## Drosophila melanogaster RE12890p (BcDNA:RE12890)

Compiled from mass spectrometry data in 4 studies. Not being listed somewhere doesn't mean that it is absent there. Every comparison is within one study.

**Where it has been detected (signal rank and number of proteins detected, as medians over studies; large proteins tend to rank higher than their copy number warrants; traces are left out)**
  S2R+ cells — rank 2100 of 4200 (1 study)
  testis — rank 2500 of 5700 (1 study)
  prepupa — rank 4300 of 6900 (1 study)

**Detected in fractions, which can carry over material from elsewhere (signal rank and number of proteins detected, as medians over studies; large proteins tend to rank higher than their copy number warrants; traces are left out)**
  S2 cells, lipid droplets — rank 900 of 4100 (1 study)